**Large ribosomal subunit protein uL30A (RPL7A) in Saccharomyces cerevisiae**

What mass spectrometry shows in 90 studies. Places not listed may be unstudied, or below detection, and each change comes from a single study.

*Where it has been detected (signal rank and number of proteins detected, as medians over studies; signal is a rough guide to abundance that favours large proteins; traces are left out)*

cultured cells: #59 of 2500 (74 studies, middle half 34 to 140)
meiotic cells: #72 of 2600 (1 study)

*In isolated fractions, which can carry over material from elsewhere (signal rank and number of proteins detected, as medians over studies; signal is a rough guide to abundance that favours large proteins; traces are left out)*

cultured cells, ribosomes: #33 of 1900 (1 study)
cultured cells, nucleus: #68 of 3400 (2 studies, 14 to 120)
cultured cells, 78,000 g pellet: #66 of 2800 (1 study)
cultured cells, 24,000 g pellet: #77 of 3400 (1 study)
cultured cells, 12,000 g pellet: #82 of 3600 (1 study)
cultured cells, 6,000 g pellet: #120 of 4000 (1 study)
cultured cells, 3,000 g pellet: #120 of 3900 (1 study)
cultured cells, 1,000 g pellet: #120 of 3900 (1 study)
cultured cells, pellet fraction (high molecular weight complexes): #56 of 830 (1 study)
cultured cells, cytosol: #110 of 2600 (1 study)
cultured cells, chromatin: #150 of 4300 (2 studies, 65 to 230)
cultured cells, heavy polysome fraction F5: #82 of 680 (1 study)
cultured cells, polysome fraction F2 (disomes): #120 of 920 (1 study)
cultured cells, polysome fraction F3: #120 of 840 (1 study)
cultured cells, polysome fraction F4: #130 of 810 (1 study)
cultured cells, monosome fraction F1: #200 of 1000 (1 study)
cultured cells, vacuolar membrane: #340 of 2600 (1 study)
cultured cells, vacuoles: #280 of 1200 (3 studies, 59 to 300)

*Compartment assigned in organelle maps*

ribosome: yeast cells

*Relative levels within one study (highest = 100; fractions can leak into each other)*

fractions of cultured cells: 100 kDa filter retentate 100, 50 kDa filter retentate 4, 30 kDa filter retentate 3
fractions of cultured cells: 78,000 g pellet 100, 24,000 g pellet 35, cytosol 25, 3,000 g pellet 19, down to 6,000 g pellet 14

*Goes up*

12 °C vs 30 °C — Saccharomyces cerevisiae bioethanol strain Ethanol Red grown in anaerobic glucose-limited chemostats — 2.4× (n=3)
0.45 mM H2O2 (15 min) vs untreated, monosome fraction — sucrose gradient fractions of formaldehyde-crosslinked cytoplasmic extracts from Saccharomyces cerevisiae BY4741 cells — 3.3× (n=4)
10 mM 3-AT (15 min) vs untreated, monosome fraction — sucrose gradient fractions of formaldehyde-crosslinked cytoplasmic extracts from Saccharomyces cerevisiae BY4741 cells — 6.3× (n=4)
2 h recovery vs YPE growth, wild type — Saccharomyces cerevisiae cells — 1.7× (n=3)

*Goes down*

stationary phase vs logarithmic phase, both in YPD medium — Saccharomyces cerevisiae cells — 5.4× (n=2)
tunicamycin (4 h) vs untreated — wild-type Saccharomyces cerevisiae cells grown in SCD medium — 1.9× (n=4)
tunicamycin (4 h) vs untreated, in rpn4 deletion cells — wild-type Saccharomyces cerevisiae cells grown in SCD medium — 1.6× (n=4)
8 mM DTT (2 h) vs untreated — whole-cell homogenate of Saccharomyces cerevisiae (strain SSY122) cells grown in SCD medium — 1.8× (n=3)
2 ug/ml tunicamycin (3 h) vs untreated — whole-cell homogenate of Saccharomyces cerevisiae (strain SSY122) cells grown in SCD medium — 1.6× (n=3)

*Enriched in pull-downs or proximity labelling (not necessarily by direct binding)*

Nhp2-myc pull-down vs control pull-down — anti-myc immunoprecipitates from Saccharomyces cerevisiae cells — 3.7× (n=3)
Myc-tagged wild-type Stm1 pull-down vs control pull-down — anti-Myc pull-downs from Saccharomyces cerevisiae cells — 4.4× (n=3)
Myc-tagged N-terminal deletion Stm1 pull-down vs control pull-down — anti-Myc pull-downs from Saccharomyces cerevisiae cells — 4.1× (n=3)
Stm1 pull-down vs GFP control pull-down — anti-c-Myc pull-downs from Saccharomyces cerevisiae cells treated with cycloheximide — 22× (n=3)
Stm1 deltaIDR pull-down vs GFP control pull-down — anti-c-Myc pull-downs from Saccharomyces cerevisiae cells treated with cycloheximide — 18× (n=3)
Prp43-TAP pull-down vs untagged control pull-down — TAP pull-downs from Saccharomyces cerevisiae BY4741 cells grown in YPD — 3.8× (n=4)
intermembrane space APEX vs no APEX, wild type — streptavidin pull-downs of biotinylated proteins from isolated mitochondria of Saccharomyces cerevisiae — quantified only in WT IMS-APEX (n=4)

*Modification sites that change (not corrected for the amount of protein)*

S11 phosphorylation (P05737): 8 days of starvation vs exponential growth, both untreated — Saccharomyces cerevisiae cells grown in SD medium — 2.4× higher (n=3)
T8 phosphorylation (P05737): 8 days of starvation vs exponential growth, both untreated — Saccharomyces cerevisiae cells grown in SD medium — 6.2× higher (n=3)